## Cold acclimation and the cell wall-associated apoplastic proteome of Arabidopsis thaliana N14 rosettes

Plants of N14, an Arabidopsis accession with high freezing tolerance, were grown at 20 °C and sampled either directly or after seven days at 4 °C. Proteins bound ionically to the cell wall were released by vacuum infiltration of whole rosettes with sorbitol containing 200 mM CaCl2.

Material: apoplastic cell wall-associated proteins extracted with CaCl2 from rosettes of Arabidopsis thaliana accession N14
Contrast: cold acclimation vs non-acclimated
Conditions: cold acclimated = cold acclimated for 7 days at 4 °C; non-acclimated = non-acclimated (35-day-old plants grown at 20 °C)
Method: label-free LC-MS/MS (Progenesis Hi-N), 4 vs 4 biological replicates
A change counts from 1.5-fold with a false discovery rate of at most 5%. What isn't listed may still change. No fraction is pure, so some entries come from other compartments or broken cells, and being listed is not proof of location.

Of 787 proteins tested, 25 were higher and 30 lower in “cold acclimated” than in “non-acclimated”.

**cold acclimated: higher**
At4g01985 (unknown protein)	49×, 4/4 agree, q=0.01
PMR6 (Probable pectate lyase 13)	18×, 4/4 agree, q=0.009
PER42 (Peroxidase 42)	8.5×, 4/4 agree, q=0.02
At5g48490 (Bifunctional inhibitor/lipid-transfer protein/seed storage 2S albumin superfamily protein)	6.3×, 4/4 agree, q=0.003
At2g14610 (Pathogenesis-related protein 1)	3.9×, 4/4 agree, q=0.01
At1g75040 (Pathogenesis-related protein 5)	3.5×, 4/4 agree, q=0.009
At5g55050 (GDSL esterase/lipase At5g55050)	3×, 4/4 agree, q=0.01
BG3 (Probable glucan endo-1,3-beta-glucosidase BG3)	2.9×, 4/4 agree, q=0.003
At5g04885 (Glycosyl hydrolase family protein)	2.7×, 4/4 agree, q=0.01
UGT89C1 (Flavonol 7-O-rhamnosyltransferase)	2.5×, 4/4 agree, q=0.02
RH3 (DEAD-box ATP-dependent RNA helicase 3, chloroplastic)	2.4×, 4/4 agree, q=0.02
FER1 (Ferritin-1, chloroplastic)	2.4×, 4/4 agree, q=0.009
DIR21 (Dirigent protein 21)	2.3×, 4/4 agree, q=0.04
THI1 (Thiamine thiazole synthase, chloroplastic)	2.2×, 4/4 agree, q=0.009
XTH31 (Xyloglucan endotransglucosylase/hydrolase protein 31)	2×, 4/4 agree, q=0.02
At1g28600 (GDSL esterase/lipase At1g28600)	2×, 4/4 agree, q=0.05
SBT1.6 (Subtilisin-like protease SBT1.6)	1.9×, 4/4 agree, q=0.02
COR15B (Protein COLD-REGULATED 15B, chloroplastic)	1.9×, 4/4 agree, q=0.009
At3g07320 (O-Glycosyl hydrolases family 17 protein)	1.9×, 4/4 agree, q=0.02
ALAAT1 (Alanine aminotransferase 1, mitochondrial)	1.8×, 4/4 agree, q=0.02
LLP (Lectin-like protein)	1.8×, 4/4 agree, q=0.02
GRXC4 (Glutaredoxin-C4)	1.7×, 4/4 agree, q=0.04
PME51 (Probable pectinesterase/pectinesterase inhibitor 51)	1.6×, 4/4 agree, q=0.05
ASPG1 (Protein ASPARTIC PROTEASE IN GUARD CELL 1)	1.6×, 4/4 agree, q=0.03
PAE9 (Pectin acetylesterase 9)	1.6×, 4/4 agree, q=0.03

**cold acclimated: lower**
XTH22 (Xyloglucan endotransglucosylase/hydrolase protein 22)	5.3×, 4/4 agree, q=0.004
XTH7 (Probable xyloglucan endotransglucosylase/hydrolase protein 7)	3.3×, 4/4 agree, q=0.009
PCS1 (Glutathione gamma-glutamylcysteinyltransferase 1)	3×, 4/4 agree, q=0.003
At1g02335 (Germin-like protein subfamily 2 member 2)	2.6×, 4/4 agree, q=0.03
ML3 (MD-2-related lipid-recognition protein 3)	2.6×, 4/4 agree, q=0.02
SCPL13 (Serine carboxypeptidase-like 13)	2.5×, 4/4 agree, q=0.02
XTH6 (Probable xyloglucan endotransglucosylase/hydrolase protein 6)	2.5×, 4/4 agree, q=0.01
BXL5 (Probable beta-D-xylosidase 5)	2.4×, 4/4 agree, q=0.01
TBL45 (Protein trichome birefringence-like 45)	2.4×, 4/4 agree, q=0.02
GLP10 (Germin-like protein subfamily 2 member 4)	2.4×, 4/4 agree, q=0.05
PER67 (Peroxidase 67)	2.4×, 4/4 agree, q=0.03
BGAL1 (Beta-galactosidase 1)	2.3×, 4/4 agree, q=0.007
ATTI6 (Defensin-like protein 197)	2.2×, 4/4 agree, q=0.02
At3g62820 (Plant invertase/pectin methylesterase inhibitor superfamily protein)	2.2×, 4/4 agree, q=0.02
At1g29660 (GDSL esterase/lipase At1g29660)	2×, 4/4 agree, q=0.02
BGAL8 (Beta-galactosidase 8)	2×, 4/4 agree, q=0.009
LRX3 (Leucine-rich repeat extensin-like protein 3)	2×, 4/4 agree, q=0.02
SSL11 (Protein STRICTOSIDINE SYNTHASE-LIKE 11)	1.9×, 4/4 agree, q=0.01
At1g29670 (GDSL esterase/lipase At1g29670)	1.8×, 4/4 agree, q=0.009
NAGLU (Alpha-N-acetylglucosaminidase)	1.8×, 4/4 agree, q=0.04
PAP26 (Bifunctional purple acid phosphatase 26)	1.8×, 4/4 agree, q=0.02
HEXO3 (Beta-hexosaminidase 3)	1.8×, 4/4 agree, q=0.02
BGAL12 (Beta-galactosidase 12)	1.7×, 4/4 agree, q=0.05
At4g36190 (Serine carboxypeptidase S28 family protein)	1.7×, 4/4 agree, q=0.02
GER3 (Germin-like protein subfamily 3 member 3)	1.7×, 4/4 agree, q=0.05
BGAL6 (Beta-galactosidase 6)	1.7×, 4/4 agree, q=0.01
SCPL24 (Serine carboxypeptidase 24)	1.7×, 4/4 agree, q=0.02
AT5G11720.1 (Glycosyl hydrolases family 31 protein)	1.6×, 4/4 agree, q=0.05
BXL6 (Probable beta-D-xylosidase 6)	1.6×, 4/4 agree, q=0.02
AT1G03230.1 (Eukaryotic aspartyl protease family protein)	1.5×, 4/4 agree, q=0.05

Cold acclimation raises a pectate lyase (PMR6), peroxidase 42 and pathogenesis-related proteins 1 and 5. Several xyloglucan endotransglucosylase/hydrolases (XTH22, XTH7, XTH6), beta-galactosidases and beta-xylosidases decrease. This points to a shift in the set of enzymes acting on pectin and hemicellulose rather than a uniform rise in wall enzymes.